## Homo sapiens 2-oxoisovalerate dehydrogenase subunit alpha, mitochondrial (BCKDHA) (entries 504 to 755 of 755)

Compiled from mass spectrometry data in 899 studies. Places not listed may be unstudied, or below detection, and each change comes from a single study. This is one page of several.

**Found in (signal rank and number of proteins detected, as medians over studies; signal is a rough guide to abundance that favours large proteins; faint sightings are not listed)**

• HPAF-II cells — rank 3100 of 4900 (1 study)
• AC16 cells — rank 3500 of 6500 (2 studies, 3100 to 3900)
• PNT1A cells — rank 3200 of 5300 (1 study)
• umbilical vein endothelial cells — rank 3300 of 5900 (3 studies, 3000 to 3500)
• KGN cells — rank 2800 of 4100 (1 study)
• kidney endothelial cells — rank 4000 of 8500 (1 study)
• blood outgrowth endothelial cells — rank 4000 of 8300 (1 study)
• A1847 cells — rank 2900 of 4400 (1 study)
• ERα-CALUX cells — rank 3000 of 4700 (1 study)
• SEM cells — rank 4000 of 8100 (1 study)
• A549-hACE2 cells (Homo sapiens with Severe acute respiratory syndrome coronavirus 2) — rank 3600 of 6700 (1 study)
• placenta barrier model — rank 3700 of 7000 (1 study)
• cardiac endothelial cells — rank 4100 of 8400 (1 study)
• K562 cells — rank 3800 of 7000 (14 studies, middle half 2800 to 3900)
• Panc-1 cells — rank 3600 of 6600 (5 studies, 3100 to 4200)
• dental pulp stem cells — rank 3000 of 4400 (1 study)
• HFF-1 cells (Homo sapiens with Human betaherpesvirus 5) — rank 3200 of 5100 (1 study)
• SNU-423 cells — rank 3700 of 6600 (1 study)
• HFF-1 cells — rank 3800 of 7200 (2 studies, 3300 to 4300)
• HPNE cells — rank 3200 of 4900 (1 study)
• HFFF-TERT fibroblasts (Homo sapiens with human cytomegalovirus) — rank 3900 of 7300 (1 study)
• HAP1 cells — rank 3800 of 7100 (9 studies, middle half 3200 to 4000)
• lung endothelial cells — rank 4200 of 8500 (1 study)
• WM239A cells — rank 3900 of 7200 (1 study)
• MOLT-4 cells — rank 3400 of 5600 (2 studies, 3200 to 3600)
• AGS cells — rank 3300 of 5300 (3 studies, 2900 to 3900)
• 1BR3-hTERT cells — rank 3900 of 7400 (1 study)
• OVCAR-8 cells — rank 3700 of 6300 (2 studies, 3500 to 3800)
• A375 cells — rank 3700 of 6400 (8 studies, middle half 2800 to 4300)
• A549 cells (Homo sapiens with Influenza B virus) — rank 3400 of 5300 (1 study)
• bronchial epithelial cells (Homo sapiens with Severe acute respiratory syndrome-related coronavirus) — rank 3400 of 5400 (1 study)
• hTERT RPE-1 cells — rank 4100 of 7800 (2 studies, 3900 to 4300)
• mesenchymal stem cells — rank 3700 of 6300 (3 studies, 1900 to 3800)
• colon cancer cells — rank 3700 of 6100 (1 study)
• THP-1 macrophages (Homo sapiens with Vaccinia virus) — rank 4000 of 7200 (1 study)
• bronchial epithelial cells (Homo sapiens with Severe acute respiratory syndrome coronavirus 2) — rank 3500 of 5400 (1 study)
• N/TERT keratinocytes — rank 3300 of 4700 (1 study)
• HCT116 cells — rank 4100 of 7400 (9 studies, middle half 3600 to 4900)
• NCI-H1568 cells — rank 4000 of 7200 (1 study)
• telencephalic organoids — rank 3700 of 5900 (1 study)
• A-498 cells — rank 4100 of 7400 (1 study)
• HEL cells — rank 3600 of 5500 (1 study)
• cultured breast cell line — rank 4000 of 6900 (1 study)
• HCCLM3 cells — rank 3700 of 5800 (1 study)
• embryoid bodies — rank 4200 of 7200 (1 study)
• DAOY cells — rank 4100 of 7000 (1 study)
• A673 cells — rank 3900 of 6300 (1 study)
• pleura — rank 3700 of 5500 (1 study)
• HFFF2 cells — rank 4100 of 6700 (1 study)
• SUM159PT cells — rank 4000 of 6400 (1 study)
• NCI-H1975 cells — rank 4500 of 7900 (1 study)
• HCT-15 cells — rank 3700 of 5400 (1 study)
• OE33 cells — rank 3800 of 5500 (1 study)
• mesangial cells — rank 4300 of 6800 (1 study)
• luminal progenitor cells — rank 4100 of 5800 (1 study)
• SK-MEL-2 cells — rank 4400 of 6600 (1 study)
• HFFF2 cells (Homo sapiens with Human betaherpesvirus 5) — rank 4500 of 6800 (1 study)
• mammary xenograft tumor (Homo sapiens with Mus musculus) — rank 5000 of 8100 (1 study)
• SK-MEL-147 cells — rank 5000 of 8000 (1 study)
• MelJuSo cells — rank 4600 of 6700 (1 study)
• head and neck squamous cell carcinoma tumor — rank 5500 of 9200 (1 study)
• liver sinusoidal endothelial cells — rank 4700 of 6800 (1 study)
• foreskin fibroblasts — rank 4900 of 7200 (1 study)

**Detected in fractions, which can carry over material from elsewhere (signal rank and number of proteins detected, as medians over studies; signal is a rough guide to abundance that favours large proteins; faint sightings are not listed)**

• HEK293T cells, lysosomes — rank 180 of 2700 (1 study)
• SH-SY5Y cells, mitochondria — rank 200 of 3000 (1 study)
• liver, mitochondria — rank 100 of 480 (1 study)
• retinal pigment epithelium, mitochondria-enriched fraction — rank 400 of 4100 (1 study)
• stomach, ultrafiltrate below 10 kDa — rank 320 of 1700 (1 study)
• K562 cells, mitochondria — rank 500 of 3100 (1 study)
• HEK293T cells, mitochondria — rank 470 of 2700 (2 studies, 440 to 500)
• HepG2 cells, mitochondria — rank 410 of 1700 (1 study)
• fibroblasts, mitochondria — rank 480 of 2300 (1 study)
• HEK293 cells, mitochondria — rank 530 of 2800 (6 studies, 320 to 1200)
• U2OS cells, mitochondria — rank 480 of 2100 (1 study)
• liver, low-speed pellet — rank 650 of 3600 (1 study)
• liver, microsomes — rank 920 of 3800 (1 study)
• HAP1 cells, mitochondria — rank 810 of 2700 (1 study)
• HEK293 cells, nucleoplasm — rank 1100 of 4000 (1 study)
• engineered vascular tissue, ECM-enriched extract (guanidine) — rank 1500 of 7800 (1 study)
• glioblastoma cells, mitochondria-associated membranes — rank 1700 of 7500 (1 study)
• spinal cord, synaptoneurosomes — rank 1600 of 5500 (1 study)
• engineered vascular tissue, soluble extract — rank 2200 of 8100 (1 study)
• angular gyrus, sarkosyl-insoluble fraction — rank 2100 of 7500 (1 study)

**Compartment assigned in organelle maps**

• mitochondrion — U2OS cells, MRC-5 cells, fibroblasts, HFFF2 cells, SGBS adipocytes, THP-1 cells, iPSC-CMs, A549 cells

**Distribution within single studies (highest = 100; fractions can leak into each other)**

• prostate cancer cell lines 100, autonomic ganglia cancer cell lines 90, endometrium cancer cell lines 82, urinary tract cancer cells 81, down to pleura cancer cell lines 38
• MDA-MB-468 cells 100, HCC2157 cells 87, SUM185PE cells 66, MDA-MB-453 cells 64, down to MDA-MB-231 cells 42
• hepatocytes 100, Kupffer cells 11, hepatic stellate cells 3, liver sinusoidal endothelial cells 1
• HT-29 cells 100, induced pluripotent stem cells 72, RKO cells 57
• Kasumi-1 cells 100, MOLM-13 cells 97, SET-2 cells 86, ML-2 cells 84, down to NB4 cells 41
• RPMI-7951 cells 100, SK-MEL-3 cells 89, G-361 cells 75, A375 cells 71, down to SH-4 cells 43
• SNU-387 cells 100, PLC/PRF/5 cells 98, Huh7 cells 86, HepG2 cells 83, down to PH5CH hepatocytes 39
• Jurkat cells 100, A431 cells 79, BLM cells 68, MCF7 cells 59, down to SK-MEL-147 cells 23
• Panc 10.05 cells 100, MIA PaCa-2 cells 95, HPAC cells 86, AsPC-1 cells 55, down to SW1990 cells 41
• SNU-387 cells 100, PLC/PRF/5 cells 100, Huh7 cells 87, HepG2 cells 84, down to PH5CM-LTb1 cells 34
• KURAMOCHI cells 100, CaOV3 cells 99, OVSAHO cells 47, NIH:OVCAR-3 cells 44, down to JHOC-5 cells 21
• MOLM-16 cells 100, NOMO-1 cells 89, K562 cells 40
• MCF10A cells 100, BT-549 cells 20, MDA-MB-231 cells 1
• fractions of HEK293T cells: REEP5-positive ER membrane vesicles 100, whole 71, microsomes 32
• fractions of MDA-MB-231 cells: large extracellular vesicles 100, motile vesicles 96, blebbisomes 35, small extracellular vesicles 3

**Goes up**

• human 1BR3-hTERT immortalized fibroblasts; 6 Gy irradiation (48 h) vs untreated, in PBRM1 knockout cells: 1.6x (n=2)
• human 22Rv1 prostate cancer cells vs human RWPE-1 benign prostate epithelial cells; 22Rv1 prostate cancer cells vs benign RWPE-1 cells, both in MEM: 2.5x (n=3)
• human A549 lung adenocarcinoma cells pre-treated with interferon alpha; RTCB knockout vs non-targeting control, both pre-treated with interferon alpha: 1.5x (n=4)
• human A549 lung adenocarcinoma cells; dexamethasone (1 µM, 48 h) vs untreated: 1.6x (n=4)
• human A549 lung carcinoma cells; 4 Gy ionizing radiation vs unirradiated, both PRDX6 knockdown: 2.8x (n=3)
• human bone marrow-derived mesenchymal stromal cells expanded in culture; adipogenic differentiation (14 days) vs undifferentiated: 2.3x (n=5)
• 10-week cortical organoids differentiated from human induced pluripotent stem cells vs human induced pluripotent stem cells (UCLiOO017-A-1 line); cortical organoids (BrainPhys medium) vs undifferentiated iPSCs: 1.9x (n=3)
• cultured human cells (FamC set); Torin vs DMSO: 1.3x (n=4)
• human neocortex-derived neuroepithelial stem cell cultures; 120 days of differentiation vs undifferentiated stem cells: 1.8x (n=2)
• adipocytes differentiated in culture from stromal vascular fraction cells of human subcutaneous adipose tissue; rosiglitazone vs solvent control: 6.7x (n=7)
• embryoid bodies differentiated from human HS980 embryonic stem cells vs human HS980 embryonic stem cells; embryoid body differentiation vs undifferentiated stem cells: 1.3x (n=3)
• human EW-1 Ewing sarcoma cells with doxycycline-inducible EWSR1-FLI1 shRNA; doxycycline-induced EWSR1-FLI1 knockdown vs untreated: 1.6x (n=3)
• laser-microdissected epithelial cells from human fallopian tube lesions and high-grade serous carcinoma; STIL vs FOXJ1-negative epithelium: 1.5x (n=8)
• human HL-60 acute myeloid leukemia cells; venetoclax-azacitidine resistant subline vs parental: 2.7x (n=4)
• human HMC3 microglial cells; Torin2 (24 h) vs DMSO: 1.6x (n=3)
• human HT29 colorectal cancer cells; PHD2 and GSTP1 double knockout vs control: 1.9x (n=3)
• induced hepatocytes differentiated from human iPSCs in culture vs human induced pluripotent stem cells; induced hepatocytes vs iPSCs, both control: 2.1x (n=5)
• H9 human embryonic stem cells differentiating into induced neurons by NGN2 induction; day 4 vs day 0 of neuronal differentiation: 1.7x (n=2)
• H9 human embryonic stem cells differentiating into induced neurons by NGN2 induction; day 6 vs day 0 of neuronal differentiation: 1.5x (n=2)
• H9 human embryonic stem cells differentiating into induced neurons by NGN2 induction; day 8 vs day 0 of neuronal differentiation: 1.4x (n=2)
• H9 human embryonic stem cells differentiating into induced neurons by NGN2 induction; day 10 vs day 0 of neuronal differentiation: 1.4x (n=2)
• human iPSC-derived NGN2-induced glial-free excitatory neurons (igNeurons) differentiated from iPSCs; 9 days of differentiation vs undifferentiated iPSCs: 1.6x (n=3)
• human iPSC-derived NGN2-induced glial-free excitatory neurons (igNeurons) differentiated from iPSCs; day 40 neurons vs undifferentiated iPSCs: 2.1x (n=3)
• human iPSC-derived cells carrying doxycycline-inducible NGN2, cultured feeder-free; day 7 of neuronal induction vs undifferentiated iPSCs: 2.2x (n=3)
• human iPSC-derived cells carrying doxycycline-inducible NGN2, cultured feeder-free; day 14 of neuronal induction vs undifferentiated iPSCs: 2.5x (n=3)
• infrarenal abdominal aorta tissue from human adults; aneurysm tissue without thrombus vs control aorta: 6.1x (n=5)
• human KOLF2.1J iPSCs differentiated into neurons in culture; day 3 of neuronal differentiation vs undifferentiated iPSCs: 1.5x (n=5)
• human NGN3-inducible iPSC-derived neurons (NGN3m line) differentiated in culture; day 5 vs day 0 of doxycycline-induced NGN3 differentiation: 2.1x (n=3)
• human NGN3-inducible iPSC-derived neurons (NGN3m line) differentiated in culture; day 5 vs day 3 of doxycycline-induced NGN3 differentiation: 1.9x (n=3)
• human Ff-I01 iPSCs differentiated into hepatocyte-like cells in 2D culture; day 13 of differentiation vs day 0 iPSCs: 1.6x (n=3)
• human Ff-I01 iPSCs differentiated into hepatocyte-like cells in 2D culture; day 17 of differentiation vs day 0 iPSCs: 2.6x (n=2)
• human Ff-I01 iPSCs differentiated into hepatocyte-like cells in 2D culture; day 21 of differentiation vs day 0 iPSCs: 1.5x (n=3)
• immortalized human KM155C25 skeletal muscle satellite cells; differentiation day 1 (24 h) vs proliferating myoblasts (day -1): 1.4x (n=3)
• immortalized human KM155C25 skeletal muscle satellite cells; differentiation day 2 (48 h) vs proliferating myoblasts (day -1): 1.5x (n=3)
• immortalized human KM155C25 skeletal muscle satellite cells; differentiation day 3 (72 h) vs proliferating myoblasts (day -1): 1.6x (n=3)
• immortalized human KM155C25 skeletal muscle satellite cells; differentiation day 4 (96 h) vs proliferating myoblasts (day -1): 1.5x (n=3)
• fresh-frozen tumour tissue from patients with liver or bile duct cancers; hepatocellular carcinoma vs intrahepatic cholangiocarcinoma on normal liver: 3.4x (n=6)
• human LM3 hepatocellular carcinoma cells; MALAT1 knockdown vs negative control: 2.2x (n=3)
• human LNCaP prostate cancer cells grown as 3D organoids in matrix; bicalutamide-resistant vs parental: 1.9x (n=4)
• human LNCaP prostate cancer cells grown as 3D organoids in matrix; apalutamide-resistant vs parental: 2.6x (n=4)
• human LUHMES cells differentiated towards neurons in culture; day 15 of differentiation vs day 0, wild type: 2x (n=3)
• human MCF-7 breast cancer cells FACS-sorted from 3D spheroids; co-culture with neural progenitor cells vs spheroids alone: 1.5x (n=4)
• human MDA-MB-231 breast cancer cells; palbociclib (7 days) vs DMSO, in serum-containing medium: 1.8x (n=2)
• human MDA-MB-231 breast cancer cells; palbociclib (7 days) vs DMSO, serum-free medium for the last 24 h: 1.6x (n=3)
• human NB1 neuroblastoma cells; ALKAL2 with lorlatinib vs ALKAL2 alone, 24 h: 1.4x (n=2)
• human PANC-1 pancreatic cancer cells; RMC-7977 (168 h) vs DMSO: 1.6x (n=3)
• pancreatic cells differentiated in vitro from human embryonic stem cell line HUES8; day 59 duct-like organoids vs day 13 pancreatic progenitors: 1.7x (n=3)
• human RC-K8 lymphoma cell clones; ZNF217 knockout vs wild type: 1.4x (n=4)
• human ReNcell neural stem cells differentiated into neurons; day 8 vs day 0 of neuronal induction, 2D culture: 2.2x (n=2)
• human ReNcell neural stem cells differentiated into neurons; day 18 vs day 0 of neuronal induction, 2D culture: 2.2x (n=2)
• human ReNcell neural stem cells differentiated into neurons; day 3 vs day 0 of neuronal induction, 3D culture: 1.5x (n=2)
• human ReNcell neural stem cells differentiated into neurons; day 8 vs day 0 of neuronal induction, 3D culture: 1.8x (n=2)
• human ReNcell neural stem cells differentiated into neurons; day 18 vs day 0 of neuronal induction, 3D culture: 2.1x (n=2)
• vastus lateralis skeletal muscle of adult men; long-term endurance training vs untrained, in men: 1.6x (n=9)
• vastus lateralis skeletal muscle of adult women; long-term endurance training vs untrained, in women: 1.5x (n=8)
• human SUM159 breast cancer cells; MZ1-resistant vs parental: 2.3x (n=4)
• laser-microdissected grey matter of temporal cortex from human post-mortem brain; semantic dementia vs non-demented controls: 2x (n=22)
• PMA-differentiated human THP-1 macrophages; MVA infection (12 h) vs mock-infected (12 h): 1.5x (n=2)
• PMA-differentiated human THP-1 macrophages; MVA infection with cytosine arabinoside (12 h) vs mock-infected (12 h): 1.5x (n=2)
• PMA-differentiated human THP-1 macrophages; heat-inactivated MVA (12 h) vs mock-infected (12 h): 1.5x (n=2)
• human naive pluripotent stem cells differentiated in 2D culture toward trophectoderm; 2% DMSO vs N2B27 medium without DMSO: 2.6x
• human WaGa Merkel cell carcinoma cells; TA shRNA knockdown vs no knockdown, both with doxycycline for 9 days: 1.5x (n=3)

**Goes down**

• human 22Rv1 prostate cancer cells; PeS-9 (4 µM, 48 h) vs DMSO vehicle: 1.9x (n=3)
• human A549 cells; PR8 virus with NS1 F103/M106 infection vs mock: 1.6x (n=6)
• human A549 lung carcinoma cells; PRDX6 knockdown vs control siRNA: 2.4x (n=3)
• human ASC/TERT1 adipose-derived mesenchymal stem cells carrying an empty vector; osteogenic induction for 14 days vs growth medium (day 0), mock control cells: 1.7x (n=3)
• human ASC/TERT1 adipose-derived mesenchymal stem cells carrying a control shRNA vector; osteogenic induction for 14 days vs growth medium (day 0), control shRNA cells: 1.7x (n=3)
• primary B cells isolated from human peripheral blood and cultured; EBV infection (4 days) vs uninfected: 1.6x (n=3)
• primary B cells isolated from human peripheral blood and cultured; EBV infection (7 days) vs uninfected: 1.4x (n=3)
• human BT-549 breast cancer cells vs human MCF-10A breast epithelial cells; BT-549 triple-negative breast cancer cells vs non-tumorigenic MCF-10A cells: 4.8x (n=9)
• engineered cardiac microtissues from human embryonic stem cell-derived cardiomyocytes and fibroblasts; hESC-macrophage engraftment vs no macrophages, day 3: 1.7x (n=7)
• microdissected parenchymal regions of pancreas from pancreatic ductal adenocarcinoma patients; neoplastic parenchyma vs histologically healthy acinar parenchyma: 1.9x (n=9)
• human foreskin fibroblast line hFF; SBDS siRNA vs AllStars control siRNA, 4 days: 1.3x (n=3)
• human HCT116 colorectal cancer cells; BRG1 knockout after 8 months vs early time point: 1.4x (n=2)
• lysosomes purified from human HEK293T cells; LYSET knockout vs wild type: 57x (n=3)
• hepatic progenitor cells (day 9 of differentiation) derived from human embryonic stem cells; HNF4A DNA-binding domain deletion vs wild type, at day 9: 1.6x (n=4)
• immature hepatocytes (day 16 of differentiation) derived from human embryonic stem cells; HNF4A DNA-binding domain deletion vs wild type, at day 16: 1.6x (n=4)
• proliferative early-passage human IMR90 lung fibroblasts; hydrogen peroxide (2 h, lysed 24 h later) vs untreated: 1.6x (n=3)
• intestinal biopsies (ileum or colon) from newly diagnosed, treatment-naive patients and healthy controls; Crohn's disease vs healthy control: 1.6x (n=67)
• human Ff-I01 iPSCs differentiated into hepatocyte-like cells in 2D culture; day 4 of differentiation vs day 0 iPSCs: 1.7x (n=2)
• human Ff-I01 iPSCs differentiated into hepatocyte-like cells in 2D culture; day 7 of differentiation vs day 0 iPSCs: 1.4x (n=3)
• liver tissue from patients with hepatocellular carcinoma; hepatocellular carcinoma tumor vs adjacent non-tumor tissue: 4.3x (n=124)
• liver tissue of hepatocellular carcinoma patients; hepatocellular carcinoma tumor vs matched adjacent non-tumor tissue: 3.3x (n=8)
• formalin-fixed paraffin-embedded liver tissue from patients with hepatocellular carcinoma; lymphocyte-rich hepatocellular carcinoma vs adjacent normal tissue: 2x (n=13)
• RIPA-soluble protein fraction of human liver tissue; severe alcohol-related hepatitis vs healthy liver: 2.3x (n=11)
• laser-microdissected cells from FFPE lymph node tissue of a patient with composite lymphoma; classical Hodgkin lymphoma cells vs germinal centre B cells: 2.2x (n=4, technical repeats)
• cytosolic fraction of human MB135 myoblasts with inducible PABPN1 Ala16; doxycycline-induced expanded PABPN1 (Ala16) vs vehicle: 1.5x (n=3)
• human MCF-7 breast cancer cells; FGF2 (24 h) vs control: 1.6x (n=3)
• human MCF-7 breast cancer cells; FGF4 (24 h) vs control: 1.7x (n=3)
• human MDA-MB-231 triple-negative breast cancer cells; TR-57 (150 nM, 48 h) vs DMSO vehicle: 3.2x (n=11)
• human MDA-MB-231 breast cancer cells vs human MCF-10A breast epithelial cells; MDA-MB-231 triple-negative breast cancer cells vs non-tumorigenic MCF-10A cells: 70x (n=9)
• formalin-fixed paraffin-embedded pancreas tissue from people; acinar cell carcinoma vs normal: 2x (n=9)
• formalin-fixed paraffin-embedded pancreas tissue from people; pancreatoblastoma vs normal: 2.9x (n=9)
• formalin-fixed paraffin-embedded pancreas tissue from people; pancreatic ductal adenocarcinoma vs normal: 8.2x (n=9)
• human PaTu-8902 pancreatic cancer cells; 5 uM brequinar (7 days) vs DMSO: 1.4x (n=3)
• neurons differentiated from human pluripotent stem cells; fragile X syndrome vs control: 1.7x (n=4)
• human induced pluripotent stem cell-derived retinal pigment epithelium monolayers; 48 h after enzymatic dissociation vs undissociated monolayer: 1.5x (n=3)
• human SEM B-cell acute lymphoblastic leukemia cells carrying an auxin-inducible degron on CTCF; CTCF degradation by IAA (48 h) vs untreated: 1.5x (n=3)
• human SH-SY5Y neuroblastoma cells; differentiated vs undifferentiated, wild type: 1.5x (n=3)
• chromatin fraction of human U2OS cells; H2O2 (20 min) vs untreated: 1.6x (n=4)
• chromatin fraction of human U2OS cells; H2O2 (60 min) vs untreated: 2.1x (n=4)
• human U-2 OS osteosarcoma cells; IFN-γ (24 h) vs untreated control at 24 h: 3.4x (n=3)

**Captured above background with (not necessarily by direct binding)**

• neutravidin pull-downs of clicked probe-labeled proteins from human epithelial cancer cells; x-alk-IAA probe with UV vs DMSO vehicle: 4.6x (n=4)
• Strep-tag pull-downs from human HEK293 cells; One-STrEP-LGP2 pull-down vs One-STrEP-Cherry pull-down: 2.8x (n=3)
• streptavidin pull-downs of biotinylated proteins from mitochondria of human HEK293 Flp-In T-REx cells expressing BirA* fusions; GTPBP8-BirA* vs mitochondrial targeting sequence-BirA* control: 3.7x (n=3)
• streptavidin pull-downs of biotinylated proteins from mitochondria of human HEK293 Flp-In T-REx cells expressing BirA* fusions; GTPBP8 S124A-BirA* vs mitochondrial targeting sequence-BirA* control: 3.9x (n=3)
• streptavidin pull-downs of biotin-labelled proteins from human HEK293 cells expressing mitochondrial matrix-targeted APEX2; MTS-APEX2 labelling pull-down vs negative control: 31x (n=3)
• antibody-guided proximity-labeling pull-downs from human HEK293T cells; anti-SSBP1 antibody vs control IgG: 39x (n=3)
• antibody-guided proximity-labeling pull-downs from human HEK293T cells; anti-TOMM20 antibody vs control IgG: 15x (n=3)
• acyl-biotin exchange pull-downs from human HEK293T cells; with hydroxylamine vs without hydroxylamine: 11x (n=2)
• probe-labelled proteins enriched by NeutrAvidin pull-down from human Jurkat cells; probe 5b (2 µM, 1 h) vs DMSO: 2.9x (n=3)
• anti-FLAG pull-downs from human SW480 colon cancer cells; Flag-Tet2CD pull-down vs empty vector pull-down: quantified only in SW480 Tet2CD (n=3, technical repeats)
• anti-GFP pull-downs from human U2OS cells; GFP-VPS4a pull-down vs GFP control pull-down: 3x (n=3)

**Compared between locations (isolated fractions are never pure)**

• Homo sapiens; primary adipocytes vs stromal vascular fraction: 1.6x higher (n=7)
• extracellular vesicles isolated by density gradient from postmortem brain tissue of individuals with Alzheimer's disease; density fraction 7 (mitochondria-enriched EVs) vs fraction 4 (endo-lysosomal-enriched EVs): 3.4x higher (n=8)
• extracellular vesicles isolated by density gradient from postmortem brain tissue of individuals with Alzheimer's disease; density fraction 8 vs fraction 1: 6.1x higher (n=5)
• archival FFPE triple-negative breast cancer tissue, laser-microdissected cellular neighborhoods; immune-enriched vs tumor-enriched cellular neighborhood: 2x lower (n=4)
• Homo sapiens CD4+ T cells; membrane/organelle fraction vs cytosol, resting cells: 4.5x higher (n=3)
• laser-microdissected epithelial cells from human fallopian tube lesions and high-grade serous carcinoma; FOXJ1-positive vs FOXJ1-negative epithelium: 1.6x lower (n=25)
• laser-capture microdissected formalin-fixed lung tissue from humans; fibroblastic foci vs IPF alveoli: 4x lower (n=12)
• Homo sapiens HEK293F cells; nuclear fraction vs cytoplasmic fraction: 2.1x lower (n=4)
• human HEK293T cells expressing cleavable epitope-tagged REEP5; microsomes vs cell lysate: 2.3x lower (n=3)
• human HEK293T cells expressing cleavable epitope-tagged SEC61b; microsomes vs cell lysate: 2.7x lower (n=3)
• Homo sapiens; hepatic stellate cells vs hepatocytes: 32x lower (n=3)
• Homo sapiens; HepG2 cells vs PH5CH hepatocytes: 2.1x higher (n=3)
• Homo sapiens; HT-29 cells vs iPSCs: 1.4x higher (n=3)
• Homo sapiens; KURAMOCHI vs OVSAHO cells: 2x higher (n=6)
• Homo sapiens; KURAMOCHI vs NIHOVCAR3 cells: 2.3x higher (n=6)
• Homo sapiens; liver sinusoidal endothelial cells vs hepatocytes: 160x lower (n=3)
• extracellular vesicles from human MDA-MB-231 breast cancer cells; MoVes vs small EVs: 35x higher (n=3)
• human neural stem cells; nucleus vs whole cell input: 1.5x lower (n=4)
• human neural stem cells; nucleus vs cytosol: 1.6x lower (n=4)
• Homo sapiens cell surface; RS4;11 B-ALL cells vs EBV B lymphoblastoid cells: 3.1x lower (n=3)
• Homo sapiens skeletal muscle; type II vs type I fibers, before training: 1.8x lower (n=12)
• Homo sapiens skeletal muscle; type II vs type I fibers, before training: 1.7x lower (n=12)

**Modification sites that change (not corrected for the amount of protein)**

• K224 acetylation (P12694): human HAP1 cells; MS-275 (3 µM, 24 h) vs untreated: 1.8x lower (n=3)
• S337 phosphorylation (P12694): human MIA PaCa-2 pancreatic cancer cells; MRTX1257 (24 h) vs DMSO: 1.3x higher (n=4)
• S337 phosphorylation (P12694): human MM.1S multiple myeloma cells; z-VAD-FMK added to carfilzomib vs carfilzomib alone: 3.6x lower (n=3)
• S337 phosphorylation (P12694): human OVCAR5 ovarian cancer cells; cisplatin for 24 h vs untreated, V5-CT45 cells: 1.6x lower (n=4)
• S337 phosphorylation (P12694): differentiated human SGBS adipocytes at day 12; 2 µM rosiglitazone vs solvent control: 14x higher (n=4)
• S337 phosphorylation (P12694): differentiated human SGBS adipocytes at day 12 vs human SGBS preadipocytes; differentiated adipocytes (solvent) vs preadipocytes: 2.5x lower (n=4)
• S337 phosphorylation (P12694): human U251 glioblastoma cells; 10 µM L41 (72 h) vs untreated: 4.1x higher (n=4)
• S339 phosphorylation (P12694): differentiated human SGBS adipocytes at day 12; 2 µM rosiglitazone vs solvent control: quantified only in rosiglitazone (n=4)
• S347 phosphorylation (P12694): human NCI-H358 lung cancer cells; MRTX1257 (24 h) vs DMSO: 1.3x higher (n=4)
• S347 phosphorylation (P12694): left ventricle myocardium of adult humans; advanced heart failure vs non-failing control: 2x lower (n=8)
• S347 phosphorylation (P12694): human Jurkat T cells; activation for 6 h vs unstimulated: 2x lower (n=3)
• S347 phosphorylation (P12694): human Jurkat T cells; activation for 18 h vs unstimulated: 1.7x lower (n=3)
• S347 phosphorylation (P12694): human pancreatic ductal adenocarcinoma cells; copanlisib plus subasumstat (24 h) vs vehicle control (24 h): 1.9x higher (n=3)
• S347 phosphorylation (P12694): differentiated human SGBS adipocytes at day 12; 2 µM rosiglitazone vs solvent control: 11x higher (n=4)
• S347 phosphorylation (P12694): human U251 glioblastoma cells; 10 µM L41 (72 h) vs untreated: 4.7x higher (n=4)
• S47 phosphorylation (P12694): human MIA PaCa-2 pancreatic cancer cells; MRTX1257 (24 h) vs DMSO: 1.7x higher (n=4)
• T338 phosphorylation (P12694): differentiated human SGBS adipocytes at day 12; 2 µM rosiglitazone vs solvent control: 15x higher (n=4)
• T338 phosphorylation (P12694): differentiated human SGBS adipocytes at day 12 vs human SGBS preadipocytes; differentiated adipocytes (solvent) vs preadipocytes: 2.5x lower (n=4)